# B0035.3 – Macro domain-containing protein, Caenorhabditis elegans

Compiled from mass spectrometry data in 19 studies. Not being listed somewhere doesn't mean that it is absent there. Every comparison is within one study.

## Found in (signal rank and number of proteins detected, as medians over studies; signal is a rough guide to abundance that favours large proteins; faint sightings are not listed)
  embryo  #630 of 1900 (1 study)
  whole organism  #1500 of 4100 (6 studies, 1300 to 2100)
  whole body  #1700 of 5100 (4 studies, 1200 to 2300)
  gonad  #1300 of 2700 (1 study)
  dauer larva  #1600 of 3100 (1 study)
  whole animal  #2000 of 4700 (4 studies, 1600 to 2500)
  larva  #1800 of 3300 (1 study)
  young adult  #2700 of 5200 (2 studies, 2600 to 2800)

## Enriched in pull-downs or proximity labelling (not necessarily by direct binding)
  anti-Lys48-linked polyubiquitin IP vs anti-FLAG control IP — immunoprecipitates from wild-type Caenorhabditis elegans at day 5 of adulthood — 4.1× (n=3)

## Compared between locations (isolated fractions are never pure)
  gonad vs intestine, tissue pooled from five worms — Caenorhabditis elegans — 2.4× higher (n=4)